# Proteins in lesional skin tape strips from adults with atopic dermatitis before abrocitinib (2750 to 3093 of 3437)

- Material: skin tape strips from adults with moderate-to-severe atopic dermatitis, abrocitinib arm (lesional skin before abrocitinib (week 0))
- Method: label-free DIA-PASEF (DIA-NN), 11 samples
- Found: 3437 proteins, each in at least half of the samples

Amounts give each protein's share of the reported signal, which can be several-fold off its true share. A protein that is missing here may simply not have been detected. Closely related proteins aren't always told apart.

| rank | gene name | protein | abundance (ppm) | seen in |
| --- | --- | --- | --- | --- |
| 2750 | LRRFIP1 | Leucine-rich repeat flightless-interacting protein 1 | 17 | 9/11 |
| 2751 | NUCB2 | Nucleobindin-2 | 17 | 9/11 |
| 2752 | CTTNBP2NL | CTTNBP2 N-terminal-like protein | 17 | 9/11 |
| 2753 | SCNN1D | Epithelial sodium channel subunit delta | 17 | 8/11 |
| 2754 | BIN3 | Bridging integrator 3 | 17 | 9/11 |
| 2755 | IDH3B | Isocitrate dehydrogenase [NAD] subunit beta, mitochondrial | 17 | 9/11 |
| 2756 | CASP8 | Caspase-8 | 17 | 9/11 |
| 2757 | N4BP1 | NEDD4-binding protein 1 | 17 | 8/11 |
| 2758 | NMT1 | Glycylpeptide N-tetradecanoyltransferase 1 | 17 | 9/11 |
| 2759 | NDUFB5 | NADH dehydrogenase [ubiquinone] 1 beta subcomplex subunit 5, mitochondrial | 17 | 10/11 |
| 2760 | ELP1 | Elongator complex protein 1 | 17 | 10/11 |
| 2761 | CNDP1 | Beta-Ala-His dipeptidase | 17 | 9/11 |
| 2762 | NECTIN4 | Nectin-4 | 17 | 9/11 |
| 2763 | TMEM14C | Transmembrane protein 14C | 17 | 9/11 |
| 2764 | TGM2 | Protein-glutamine gamma-glutamyltransferase 2 | 17 | 6/11 |
| 2765 | ODR4 | Protein odr-4 homolog | 17 | 8/11 |
| 2766 | CPQ | Carboxypeptidase Q | 17 | 10/11 |
| 2767 | MAP7 | Ensconsin | 17 | 9/11 |
| 2768 | STAU1 | Double-stranded RNA-binding protein Staufen homolog 1 | 17 | 10/11 |
| 2769 | MASP1 | Mannan-binding lectin serine protease 1 | 17 | 9/11 |
| 2770 | NUP160 | Nuclear pore complex protein Nup160 | 17 | 9/11 |
| 2771 | VPS36 | Vacuolar protein-sorting-associated protein 36 | 17 | 9/11 |
| 2772 | GJB2 | Gap junction beta-2 protein | 17 | 9/11 |
| 2773 | RBBP7 | Histone-binding protein RBBP7 | 17 | 7/11 |
| 2774 | ABHD5 | 1-acylglycerol-3-phosphate O-acyltransferase ABHD5 | 17 | 8/11 |
| 2775 | ZMPSTE24 | CAAX prenyl protease 1 homolog | 17 | 9/11 |
| 2776 | RAB4B | Ras-related protein Rab-4B | 17 | 8/11 |
| 2777 | ATP11B | Phospholipid-transporting ATPase IF | 17 | 9/11 |
| 2778 | GSTM4 | Glutathione S-transferase Mu 4 | 17 | 7/11 |
| 2779 | FTH1 | Ferritin heavy chain | 17 | 11/11 |
| 2780 | ZDHHC13 | Palmitoyltransferase ZDHHC13 | 17 | 9/11 |
| 2781 | PELI1 | E3 ubiquitin-protein ligase pellino homolog 1 | 17 | 8/11 |
| 2782 | GMFG | Glia maturation factor gamma | 17 | 7/11 |
| 2783 | CPT1A | Carnitine O-palmitoyltransferase 1, liver isoform | 17 | 10/11 |
| 2784 | TRIP6 | Thyroid receptor-interacting protein 6 | 17 | 8/11 |
| 2785 | PYDC1 | Pyrin domain-containing protein 1 | 17 | 9/11 |
| 2786 | COTL1 | Coactosin-like protein | 17 | 9/11 |
| 2787 | GOLPH3 | Golgi phosphoprotein 3 | 17 | 8/11 |
| 2788 | LPP | Lipoma-preferred partner | 17 | 9/11 |
| 2789 | DECR2 | Peroxisomal 2,4-dienoyl-CoA reductase [(3E)-enoyl-CoA-producing] | 17 | 10/11 |
| 2790 | PTPN3 | Tyrosine-protein phosphatase non-receptor type 3 | 16 | 8/11 |
| 2791 | STXBP6 | Syntaxin-binding protein 6 | 16 | 8/11 |
| 2792 | LCAT | Phosphatidylcholine-sterol acyltransferase | 16 | 7/11 |
| 2793 | TRIP10 | Cdc42-interacting protein 4 | 16 | 6/11 |
| 2794 | DMXL1 | DmX-like protein 1 | 16 | 10/11 |
| 2795 | UBE4B | Ubiquitin conjugation factor E4 B | 16 | 8/11 |
| 2796 | EML1 | Echinoderm microtubule-associated protein-like 1 | 16 | 8/11 |
| 2797 | RPTN | Repetin | 16 | 7/11 |
| 2798 | ADH5 | Alcohol dehydrogenase class-3 | 16 | 8/11 |
| 2799 | PCDH1 | Protocadherin-1 | 16 | 10/11 |
| 2800 | FDXR | NADPH:adrenodoxin oxidoreductase, mitochondrial | 16 | 9/11 |
| 2801 | VIPAS39 | Spermatogenesis-defective protein 39 homolog | 16 | 9/11 |
| 2802 | MGAT1 | Alpha-1,3-mannosyl-glycoprotein 2-beta-N-acetylglucosaminyltransferase | 16 | 9/11 |
| 2803 | BNIP3L/BNIP3 | BCL2/adenovirus E1B 19 kDa protein-interacting protein 3-like | 16 | 9/11 |
| 2804 | PANK4 | 4'-phosphopantetheine phosphatase | 16 | 9/11 |
| 2805 | PLD1 | Phospholipase D1 | 16 | 10/11 |
| 2806 | CPOX | Oxygen-dependent coproporphyrinogen-III oxidase, mitochondrial | 16 | 10/11 |
| 2807 | NT5DC1 | 5'-nucleotidase domain-containing protein 1 | 16 | 10/11 |
| 2808 | FEN1 | Flap endonuclease 1 | 16 | 8/11 |
| 2809 | UBE2Z | Ubiquitin-conjugating enzyme E2 Z | 16 | 9/11 |
| 2810 | ANP32A | Acidic leucine-rich nuclear phosphoprotein 32 family member A | 16 | 6/11 |
| 2811 | HCFC1 | Host cell factor 1 | 16 | 10/11 |
| 2812 | XPO5 | Exportin-5 | 16 | 9/11 |
| 2813 | FMNL1 | Formin-like protein 1 | 16 | 10/11 |
| 2814 | ARFGEF2 | Brefeldin A-inhibited guanine nucleotide-exchange protein 2 | 16 | 9/11 |
| 2815 | USP10 | Ubiquitin carboxyl-terminal hydrolase 10 | 16 | 7/11 |
| 2816 | PHKB | Phosphorylase b kinase regulatory subunit beta | 16 | 9/11 |
| 2817 | CASP3 | Caspase-3 | 16 | 8/11 |
| 2818 | DNAJC13 | DnaJ homolog subfamily C member 13 | 16 | 10/11 |
| 2819 | RECQL5 | ATP-dependent DNA helicase Q5 | 16 | 7/11 |
| 2820 | CRLF3 | Cytokine receptor-like factor 3 | 16 | 11/11 |
| 2821 | NISCH | Nischarin | 16 | 8/11 |
| 2822 | ILK | Scaffold protein ILK | 16 | 10/11 |
| 2823 | ARRDC4 | Arrestin domain-containing protein 4 | 16 | 8/11 |
| 2824 | FOCAD | Focadhesin | 16 | 10/11 |
| 2825 | MMUT | Methylmalonyl-CoA mutase, mitochondrial | 16 | 10/11 |
| 2826 | STX6 | Syntaxin-6 | 16 | 10/11 |
| 2827 | FNBP1 | Formin-binding protein 1 | 16 | 8/11 |
| 2828 | OSBPL11 | Oxysterol-binding protein-related protein 11 | 16 | 10/11 |
| 2829 | PALLD | Palladin | 16 | 9/11 |
| 2830 | TGFBI | Transforming growth factor-beta-induced protein ig-h3 | 16 | 11/11 |
| 2831 | CD1A | T-cell surface glycoprotein CD1a | 16 | 7/11 |
| 2832 | SCYL1 | N-terminal kinase-like protein | 16 | 8/11 |
| 2833 | GRB7 | Growth factor receptor-bound protein 7 | 16 | 8/11 |
| 2834 | ARL2 | ADP-ribosylation factor-like protein 2 | 16 | 9/11 |
| 2835 | SDHA | Succinate dehydrogenase [ubiquinone] flavoprotein subunit, mitochondrial | 16 | 8/11 |
| 2836 | ACYP1 | Acylphosphatase-1 | 16 | 8/11 |
| 2837 | RMND5A | E3 ubiquitin-protein transferase RMND5A | 16 | 8/11 |
| 2838 | EXOSC6 | Exosome complex component MTR3 | 16 | 8/11 |
| 2839 | STX5 | Syntaxin-5 | 16 | 8/11 |
| 2840 | PTPN13 | Tyrosine-protein phosphatase non-receptor type 13 | 15 | 8/11 |
| 2841 | RMDN1 | Regulator of microtubule dynamics protein 1 | 15 | 9/11 |
| 2842 | GDA | Guanine deaminase | 15 | 9/11 |
| 2843 | EGFR | Epidermal growth factor receptor | 15 | 9/11 |
| 2844 | SNRPA | U1 small nuclear ribonucleoprotein A | 15 | 7/11 |
| 2845 | HSPA13 | Heat shock 70 kDa protein 13 | 15 | 10/11 |
| 2846 | ACOT11 | Acyl-coenzyme A thioesterase 11 | 15 | 9/11 |
| 2847 | PIK3C3 | Phosphatidylinositol 3-kinase catalytic subunit type 3 | 15 | 8/11 |
| 2848 | BTAF1 | TATA-binding protein-associated factor 172 | 15 | 9/11 |
| 2849 | MRI1 | Methylthioribose-1-phosphate isomerase | 15 | 10/11 |
| 2850 | ERI3 | ERI1 exoribonuclease 3 | 15 | 9/11 |
| 2851 | ABHD12 | Lysophosphatidylserine lipase ABHD12 | 15 | 7/11 |
| 2852 | UBA5 | Ubiquitin-like modifier-activating enzyme 5 | 15 | 7/11 |
| 2853 | TIMM44 | Mitochondrial import inner membrane translocase subunit TIM44 | 15 | 9/11 |
| 2854 | TMEM214 | Transmembrane protein 214 | 15 | 8/11 |
| 2855 | RETREG3 | Reticulophagy regulator 3 | 15 | 9/11 |
| 2856 | ETFDH | Electron transfer flavoprotein-ubiquinone oxidoreductase, mitochondrial | 15 | 6/11 |
| 2857 | DAZAP1 | DAZ-associated protein 1 | 15 | 7/11 |
| 2858 | CAMSAP3 | Calmodulin-regulated spectrin-associated protein 3 | 15 | 10/11 |
| 2859 | MSMO1 | Methylsterol monooxygenase 1 | 15 | 9/11 |
| 2860 | AGK | Acylglycerol kinase, mitochondrial | 15 | 9/11 |
| 2861 | PIGT | GPI-anchor transamidase component PIGT | 15 | 9/11 |
| 2862 | CLIC2 | Chloride intracellular channel protein 2 | 15 | 9/11 |
| 2863 | MYO5A | Unconventional myosin-Va | 15 | 9/11 |
| 2864 | APBB1IP | Amyloid beta A4 precursor protein-binding family B member 1-interacting protein | 15 | 9/11 |
| 2865 | EIF2AK2 | Interferon-induced, double-stranded RNA-activated protein kinase | 15 | 9/11 |
| 2866 | OSBPL8 | Oxysterol-binding protein-related protein 8 | 15 | 10/11 |
| 2867 | CD36 | Platelet glycoprotein 4 | 15 | 8/11 |
| 2868 | AARSD1 | Alanyl-tRNA editing protein Aarsd1 | 15 | 9/11 |
| 2869 | ACBD5 | Acyl-CoA-binding domain-containing protein 5 | 15 | 7/11 |
| 2870 | NMD3 | 60S ribosomal export protein NMD3 | 15 | 9/11 |
| 2871 | AKT2 | RAC-beta serine/threonine-protein kinase | 15 | 8/11 |
| 2872 | ULK3 | Serine/threonine-protein kinase ULK3 | 15 | 9/11 |
| 2873 | GPX2 | Glutathione peroxidase 2 | 15 | 9/11 |
| 2874 | COMMD9 | COMM domain-containing protein 9 | 15 | 9/11 |
| 2875 | TPRG1L | Tumor protein p63-regulated gene 1-like protein | 15 | 9/11 |
| 2876 | FLOT2 | Flotillin-2 | 15 | 11/11 |
| 2877 | ARHGEF12 | Rho guanine nucleotide exchange factor 12 | 15 | 9/11 |
| 2878 | PRUNE1 | Exopolyphosphatase PRUNE1 | 15 | 9/11 |
| 2879 | GGA1 | ADP-ribosylation factor-binding protein GGA1 | 15 | 7/11 |
| 2880 | DARS2 | Aspartate--tRNA ligase, mitochondrial | 15 | 7/11 |
| 2881 | VCAM1 | Vascular cell adhesion protein 1 | 15 | 6/11 |
| 2882 | CRISPLD2 | Cysteine-rich secretory protein LCCL domain-containing 2 | 15 | 7/11 |
| 2883 | PSME4 | Proteasome activator complex subunit 4 | 15 | 10/11 |
| 2884 | NBAS | NBAS subunit of NRZ tethering complex | 15 | 8/11 |
| 2885 | GTF3C4 | General transcription factor 3C polypeptide 4 | 15 | 9/11 |
| 2886 | EFL1 | Elongation factor-like GTPase 1 | 15 | 8/11 |
| 2887 | CBR4 | 3-oxoacyl-[acyl-carrier-protein] reductase | 15 | 8/11 |
| 2888 | RAPH1 | Ras-associated and pleckstrin homology domains-containing protein 1 | 15 | 9/11 |
| 2889 | COG5 | Conserved oligomeric Golgi complex subunit 5 | 15 | 7/11 |
| 2890 | EEPD1 | Endonuclease/exonuclease/phosphatase family domain-containing protein 1 | 15 | 10/11 |
| 2891 | RTCA | RNA 3'-terminal phosphate cyclase | 15 | 10/11 |
| 2892 | GALE | UDP-glucose 4-epimerase | 15 | 8/11 |
| 2893 | TRAM1 | Translocating chain-associated membrane protein 1 | 15 | 10/11 |
| 2894 | WDR47 | WD repeat-containing protein 47 | 15 | 8/11 |
| 2895 | CAMK2G | Calcium/calmodulin-dependent protein kinase type II subunit gamma | 15 | 10/11 |
| 2896 | TBC1D5 | TBC1 domain family member 5 | 15 | 8/11 |
| 2897 | ENAH | Protein enabled homolog | 15 | 7/11 |
| 2898 | QNG1 | Queuosine 5'-phosphate N-glycosylase/hydrolase | 15 | 8/11 |
| 2899 | OVCA2 | Esterase OVCA2 | 15 | 10/11 |
| 2900 | PCK2 | Phosphoenolpyruvate carboxykinase [GTP], mitochondrial | 15 | 9/11 |
| 2901 | COPS5 | COP9 signalosome complex subunit 5 | 15 | 8/11 |
| 2902 | FIS1 | Mitochondrial fission 1 protein | 15 | 8/11 |
| 2903 | XIAP | E3 ubiquitin-protein ligase XIAP | 15 | 9/11 |
| 2904 | PTPRJ | Receptor-type tyrosine-protein phosphatase eta | 15 | 10/11 |
| 2905 | CTSS | Cathepsin S | 14 | 7/11 |
| 2906 | IGFBP3 | Insulin-like growth factor-binding protein 3 | 14 | 6/11 |
| 2907 | MAPK8 | Mitogen-activated protein kinase 8 | 14 | 10/11 |
| 2908 | TDP2 | Tyrosyl-DNA phosphodiesterase 2 | 14 | 8/11 |
| 2909 | SOD3 | Extracellular superoxide dismutase [Cu-Zn] | 14 | 11/11 |
| 2910 | TRIM14 | Tripartite motif-containing protein 14 | 14 | 9/11 |
| 2911 | PIGN | GPI ethanolamine phosphate transferase 1 | 14 | 8/11 |
| 2912 | PXMP4 | Peroxisomal membrane protein 4 | 14 | 8/11 |
| 2913 | CPSF1 | Cleavage and polyadenylation specificity factor subunit 1 | 14 | 10/11 |
| 2914 | SLC27A3 | Long-chain fatty acid transport protein 3 | 14 | 9/11 |
| 2915 | PLTP | Phospholipid transfer protein | 14 | 6/11 |
| 2916 | SFXN1 | Sideroflexin-1 | 14 | 8/11 |
| 2917 | CIRBP | Cold-inducible RNA-binding protein | 14 | 9/11 |
| 2918 | NELFB | Negative elongation factor B | 14 | 9/11 |
| 2919 | SPRYD3 | SPRY domain-containing protein 3 | 14 | 8/11 |
| 2920 | LSR | Lipolysis-stimulated lipoprotein receptor | 14 | 10/11 |
| 2921 | PRPSAP2 | Phosphoribosyl pyrophosphate synthase-associated protein 2 | 14 | 9/11 |
| 2922 | SLC35A4 | SLC35A4 upstream open reading frame protein | 14 | 10/11 |
| 2923 | NUP85 | Nuclear pore complex protein Nup85 | 14 | 7/11 |
| 2924 | DNAJB2 | DnaJ homolog subfamily B member 2 | 14 | 8/11 |
| 2925 | ARRB1 | Beta-arrestin-1 | 14 | 7/11 |
| 2926 | ALOX5 | Polyunsaturated fatty acid 5-lipoxygenase | 14 | 9/11 |
| 2927 | RND3 | Rho-related GTP-binding protein RhoE | 14 | 9/11 |
| 2928 | SCFD2 | Sec1 family domain-containing protein 2 | 14 | 8/11 |
| 2929 | PRG4 | Proteoglycan 4 | 14 | 6/11 |
| 2930 | PPP2R5D | Serine/threonine-protein phosphatase 2A 56 kDa regulatory subunit delta isoform | 14 | 9/11 |
| 2931 | PTDSS1 | Phosphatidylserine synthase 1 | 14 | 10/11 |
| 2932 | RGP1 | RAB6A-GEF complex partner protein 2 | 14 | 9/11 |
| 2933 | ANKHD1 | Ankyrin repeat and KH domain-containing protein 1 | 14 | 8/11 |
| 2934 | COG2 | Conserved oligomeric Golgi complex subunit 2 | 14 | 8/11 |
| 2935 | PSTPIP2 | Proline-serine-threonine phosphatase-interacting protein 2 | 14 | 7/11 |
| 2936 | PAPOLA | Poly(A) polymerase alpha | 14 | 9/11 |
| 2937 | PPIP5K2 | Inositol hexakisphosphate and diphosphoinositol-pentakisphosphate kinase 2 | 14 | 10/11 |
| 2938 | ATP6V1C1 | V-type proton ATPase subunit C 1 | 14 | 7/11 |
| 2939 | STX18 | Syntaxin-18 | 14 | 9/11 |
| 2940 | ABLIM1 | Actin-binding LIM protein 1 | 14 | 10/11 |
| 2941 | SMG8 | Nonsense-mediated mRNA decay factor SMG8 | 14 | 8/11 |
| 2942 | THUMPD3 | tRNA (guanine(6)-N(2))-methyltransferase THUMP3 | 14 | 8/11 |
| 2943 | CARD14 | Caspase recruitment domain-containing protein 14 | 14 | 8/11 |
| 2944 | EGLN1 | Egl nine homolog 1 | 14 | 9/11 |
| 2945 | UNC13D | Protein unc-13 homolog D | 14 | 11/11 |
| 2946 | RHOT1 | Mitochondrial Rho GTPase 1 | 14 | 8/11 |
| 2947 | ARRDC1 | Arrestin domain-containing protein 1 | 14 | 9/11 |
| 2948 | LSG1 | Large subunit GTPase 1 homolog | 14 | 7/11 |
| 2949 | INTS11 | Integrator complex subunit 11 | 14 | 9/11 |
| 2950 | UBAP2L | Ubiquitin-associated protein 2-like | 14 | 9/11 |
| 2951 | HECTD3 | E3 ubiquitin-protein ligase HECTD3 | 14 | 9/11 |
| 2952 | RDH13 | Retinol dehydrogenase 13 | 14 | 9/11 |
| 2953 | CLIC4 | Chloride intracellular channel protein 4 | 14 | 10/11 |
| 2954 | SLMAP | Sarcolemmal membrane-associated protein | 14 | 9/11 |
| 2955 | PHKG2 | Phosphorylase b kinase gamma catalytic chain, liver/testis isoform | 14 | 8/11 |
| 2956 | SERPINA10 | Protein Z-dependent protease inhibitor | 14 | 7/11 |
| 2957 | RALGAPA2 | Ral GTPase-activating protein subunit alpha-2 | 14 | 8/11 |
| 2958 | CORO2A | Coronin-2A | 14 | 9/11 |
| 2959 | SNW1 | SNW domain-containing protein 1 | 14 | 9/11 |
| 2960 | EXOC6B | Exocyst complex component 6B | 14 | 9/11 |
| 2961 | HMGA1 | High mobility group protein HMG-I/HMG-Y | 14 | 7/11 |
| 2962 | GPSM1 | G-protein-signaling modulator 1 | 14 | 7/11 |
| 2963 | CTNNBL1 | Beta-catenin-like protein 1 | 14 | 9/11 |
| 2964 | DPP9 | Dipeptidyl peptidase 9 | 14 | 9/11 |
| 2965 | DCUN1D3 | DCN1-like protein 3 | 14 | 7/11 |
| 2966 | ERBB2 | Receptor tyrosine-protein kinase erbB-2 | 14 | 8/11 |
| 2967 | HEATR3 | HEAT repeat-containing protein 3 | 14 | 9/11 |
| 2968 | UBE2O | (E3-independent) E2 ubiquitin-conjugating enzyme | 14 | 8/11 |
| 2969 | PLXNB2 | Plexin-B2 | 14 | 9/11 |
| 2970 | PIP5K1A | Phosphatidylinositol 4-phosphate 5-kinase type-1 alpha | 14 | 8/11 |
| 2971 | HACL1 | 2-hydroxyacyl-CoA lyase 1 | 14 | 10/11 |
| 2972 | ATL2 | Atlastin-2 | 14 | 9/11 |
| 2973 | JMJD7 | Bifunctional peptidase and (3S)-lysyl hydroxylase JMJD7 | 14 | 8/11 |
| 2974 | RALBP1 | RalA-binding protein 1 | 14 | 6/11 |
| 2975 | PTPN21 | Tyrosine-protein phosphatase non-receptor type 21 | 13 | 7/11 |
| 2976 | WDR18 | WD repeat-containing protein 18 | 13 | 8/11 |
| 2977 | NASP | Nuclear autoantigenic sperm protein | 13 | 7/11 |
| 2978 | SLC2A1 | Solute carrier family 2, facilitated glucose transporter member 1 | 13 | 8/11 |
| 2979 | B3GNT3 | N-acetyllactosaminide beta-1,3-N-acetylglucosaminyltransferase 3 | 13 | 9/11 |
| 2980 | FBXL8 | F-box/LRR-repeat protein 8 | 13 | 9/11 |
| 2981 | ALG6 | Dolichyl pyrophosphate Man9GlcNAc2 alpha-1,3-glucosyltransferase | 13 | 9/11 |
| 2982 | STK38L | Serine/threonine-protein kinase 38-like | 13 | 10/11 |
| 2983 | EHF | ETS homologous factor | 13 | 8/11 |
| 2984 | MALT1 | Mucosa-associated lymphoid tissue lymphoma translocation protein 1 | 13 | 9/11 |
| 2985 | FKBP15 | FK506-binding protein 15 | 13 | 9/11 |
| 2986 | RMC1 | Regulator of MON1-CCZ1 complex | 13 | 10/11 |
| 2987 | NEK9 | Serine/threonine-protein kinase Nek9 | 13 | 11/11 |
| 2988 | ABHD16A | Phosphatidylserine lipase ABHD16A | 13 | 9/11 |
| 2989 | BCAS2 | Pre-mRNA-splicing factor SPF27 | 13 | 9/11 |
| 2990 | UBA7 | Ubiquitin-like modifier-activating enzyme 7 | 13 | 9/11 |
| 2991 | GTF3C3 | General transcription factor 3C polypeptide 3 | 13 | 7/11 |
| 2992 | ELP5 | Elongator complex protein 5 | 13 | 8/11 |
| 2993 | MELTF | Melanotransferrin | 13 | 6/11 |
| 2994 | HSPG2 | Basement membrane-specific heparan sulfate proteoglycan core protein | 13 | 10/11 |
| 2995 | OGFR | Opioid growth factor receptor | 13 | 8/11 |
| 2996 | PRRC2C | Protein PRRC2C | 13 | 8/11 |
| 2997 | LIG3 | DNA ligase 3 | 13 | 10/11 |
| 2998 | OTULIN | Ubiquitin thioesterase otulin | 13 | 8/11 |
| 2999 | MROH1 | Maestro heat-like repeat-containing protein family member 1 | 13 | 9/11 |
| 3000 | NMRAL1 | NmrA-like family domain-containing protein 1 | 13 | 10/11 |
| 3001 | RIPK3 | Receptor-interacting serine/threonine-protein kinase 3 | 13 | 7/11 |
| 3002 | CTPS2 | CTP synthase 2 | 13 | 7/11 |
| 3003 | FAF1 | FAS-associated factor 1 | 13 | 9/11 |
| 3004 | SH3PXD2B | SH3 and PX domain-containing protein 2B | 13 | 9/11 |
| 3005 | ABHD12B | Protein ABHD12B | 13 | 6/11 |
| 3006 | PPP2R5B | Serine/threonine-protein phosphatase 2A 56 kDa regulatory subunit beta isoform | 13 | 8/11 |
| 3007 | LAS1L | Ribosomal biogenesis protein LAS1L | 13 | 8/11 |
| 3008 | ALG9 | Alpha-1,2-mannosyltransferase ALG9 | 13 | 8/11 |
| 3009 | FURIN | Furin | 13 | 9/11 |
| 3010 | RCN1 | Reticulocalbin-1 | 13 | 7/11 |
| 3011 | GPAT3 | Glycerol-3-phosphate acyltransferase 3 | 13 | 8/11 |
| 3012 | PHACTR4 | Phosphatase and actin regulator 4 | 13 | 8/11 |
| 3013 | TRIM16 | Tripartite motif-containing protein 16 | 13 | 9/11 |
| 3014 | VCPIP1 | Deubiquitinating protein VCPIP1 | 13 | 11/11 |
| 3015 | BST1 | ADP-ribosyl cyclase/cyclic ADP-ribose hydrolase 2 | 13 | 8/11 |
| 3016 | WIPI2 | WD repeat domain phosphoinositide-interacting protein 2 | 13 | 8/11 |
| 3017 | ADD3 | Gamma-adducin | 13 | 9/11 |
| 3018 | SERPINA5 | Plasma serine protease inhibitor | 13 | 8/11 |
| 3019 | NUP54 | Nucleoporin p54 | 13 | 8/11 |
| 3020 | HMGCL | Hydroxymethylglutaryl-CoA lyase, mitochondrial | 13 | 9/11 |
| 3021 | PIK3R4 | Phosphoinositide 3-kinase regulatory subunit 4 | 13 | 9/11 |
| 3022 | CDH13 | Cadherin-13 | 13 | 9/11 |
| 3023 | ADD1 | Alpha-adducin | 13 | 7/11 |
| 3024 | HBG1 | Hemoglobin subunit gamma-1 | 13 | 7/11 |
| 3025 | BCLAF1 | Bcl-2-associated transcription factor 1 | 13 | 7/11 |
| 3026 | ASNS | Asparagine synthetase [glutamine-hydrolyzing] | 13 | 9/11 |
| 3027 | HAGH | Hydroxyacylglutathione hydrolase, mitochondrial | 13 | 8/11 |
| 3028 | ATAD1 | Outer mitochondrial transmembrane helix translocase | 13 | 8/11 |
| 3029 | MTHFR | Methylenetetrahydrofolate reductase (NADPH) | 13 | 10/11 |
| 3030 | USP4 | Ubiquitin carboxyl-terminal hydrolase 4 | 13 | 9/11 |
| 3031 | PUDP | Pseudouridine-5'-phosphatase | 13 | 8/11 |
| 3032 | S100A12 | Protein S100-A12 | 13 | 7/11 |
| 3033 | PAPSS2 | Bifunctional 3'-phosphoadenosine 5'-phosphosulfate synthase 2 | 13 | 9/11 |
| 3034 | MRC1 | Macrophage mannose receptor 1 | 13 | 9/11 |
| 3035 | BCCIP | BRCA2 and CDKN1A-interacting protein | 13 | 10/11 |
| 3036 | ATG5 | Autophagy protein 5 | 13 | 9/11 |
| 3037 | TIMM10 | Mitochondrial import inner membrane translocase subunit Tim10 | 13 | 9/11 |
| 3038 | ITGA6 | Integrin alpha-6 | 13 | 8/11 |
| 3039 | APOC4 | Apolipoprotein C-IV | 13 | 6/11 |
| 3040 | DHX32 | Putative pre-mRNA-splicing factor ATP-dependent RNA helicase DHX32 | 13 | 9/11 |
| 3041 | MANBA | Beta-mannosidase | 13 | 10/11 |
| 3042 | THUMPD1 | THUMP domain-containing protein 1 | 13 | 10/11 |
| 3043 | CRYL1 | Lambda-crystallin homolog | 13 | 9/11 |
| 3044 | GID8 | Glucose-induced degradation protein 8 homolog | 13 | 9/11 |
| 3045 | PI4KB | Phosphatidylinositol 4-kinase beta | 13 | 8/11 |
| 3046 | GOLGA3 | Golgin subfamily A member 3 | 13 | 7/11 |
| 3047 | SUCLA2 | Succinate--CoA ligase [ADP-forming] subunit beta, mitochondrial | 13 | 8/11 |
| 3048 | PUS1 | Pseudouridylate synthase 1 homolog | 13 | 9/11 |
| 3049 | ISG20 | Interferon-stimulated gene 20 kDa protein | 12 | 8/11 |
| 3050 | CDCP1 | CUB domain-containing protein 1 | 12 | 9/11 |
| 3051 | FBXL20 | F-box/LRR-repeat protein 20 | 12 | 10/11 |
| 3052 | DAGLB | Diacylglycerol lipase-beta | 12 | 8/11 |
| 3053 | SLC25A12 | Electrogenic aspartate/glutamate antiporter SLC25A12, mitochondrial | 12 | 9/11 |
| 3054 | STX11 | Syntaxin-11 | 12 | 9/11 |
| 3055 | SELENOF | Selenoprotein F | 12 | 7/11 |
| 3056 | PNPT1 | Polyribonucleotide nucleotidyltransferase 1, mitochondrial | 12 | 8/11 |
| 3057 | MYO1F | Unconventional myosin-If | 12 | 8/11 |
| 3058 | GLIPR2 | Golgi-associated plant pathogenesis-related protein 1 | 12 | 7/11 |
| 3059 | DHX38 | Pre-mRNA-splicing factor ATP-dependent RNA helicase PRP16 | 12 | 8/11 |
| 3060 | ENOSF1 | Mitochondrial enolase superfamily member 1 | 12 | 8/11 |
| 3061 | FBXW11 | F-box/WD repeat-containing protein 11 | 12 | 9/11 |
| 3062 | PSMB10 | Proteasome subunit beta type-10 | 12 | 8/11 |
| 3063 | CNOT10 | CCR4-NOT transcription complex subunit 10 | 12 | 7/11 |
| 3064 | KATNA1 | Katanin p60 ATPase-containing subunit A1 | 12 | 9/11 |
| 3065 | STAG2 | Cohesin subunit SA-2 | 12 | 6/11 |
| 3066 | SLC4A1 | Band 3 anion transport protein | 12 | 6/11 |
| 3067 | CDC42BPG | Serine/threonine-protein kinase MRCK gamma | 12 | 10/11 |
| 3068 | ACOT8 | Acyl-coenzyme A thioesterase 8 | 12 | 9/11 |
| 3069 | NOP2 | 28S rRNA (cytosine(4447)-C(5))-methyltransferase | 12 | 9/11 |
| 3070 | EIF4E2 | Eukaryotic translation initiation factor 4E type 2 | 12 | 9/11 |
| 3071 | PLA2G4A | Cytosolic phospholipase A2 | 12 | 10/11 |
| 3072 | BASP1 | Brain acid soluble protein 1 | 12 | 7/11 |
| 3073 | TNFAIP2 | Tumor necrosis factor alpha-induced protein 2 | 12 | 9/11 |
| 3074 | OXR1 | Oxidation resistance protein 1 | 12 | 10/11 |
| 3075 | AMMECR1 | Nuclear protein AMMECR1 | 12 | 8/11 |
| 3076 | MTMR3 | Phosphatidylinositol-3,5-bisphosphate 3-phosphatase MTMR3 | 12 | 9/11 |
| 3077 | CRIP2 | Cysteine-rich protein 2 | 12 | 7/11 |
| 3078 | AUP1 | Lipid droplet-regulating VLDL assembly factor AUP1 | 12 | 8/11 |
| 3079 | F11 | Coagulation factor XI | 12 | 8/11 |
| 3080 | VPS13D | Intermembrane lipid transfer protein VPS13D | 12 | 8/11 |
| 3081 | TBC1D23 | TBC1 domain family member 23 | 12 | 9/11 |
| 3082 | SERPINA9 | Serpin A9 | 12 | 9/11 |
| 3083 | POLR2G | DNA-directed RNA polymerase II subunit RPB7 | 12 | 6/11 |
| 3084 | LLGL1 | Lethal(2) giant larvae protein homolog 1 | 12 | 9/11 |
| 3085 | ITGB1 | Integrin beta-1 | 12 | 8/11 |
| 3086 | VWF | von Willebrand factor | 12 | 9/11 |
| 3087 | HBS1L | HBS1-like protein | 12 | 8/11 |
| 3088 | PACSIN3 | Protein kinase C and casein kinase substrate in neurons protein 3 | 12 | 7/11 |
| 3089 | MCEE | Methylmalonyl-CoA epimerase, mitochondrial | 12 | 8/11 |
| 3090 | B4GALT1 | Beta-1,4-galactosyltransferase 1 | 12 | 8/11 |
| 3091 | NLN | Neurolysin, mitochondrial | 12 | 8/11 |
| 3092 | FAM83C | Protein FAM83C | 12 | 7/11 |
| 3093 | HGFAC | Hepatocyte growth factor activator serine protease | 12 | 7/11 |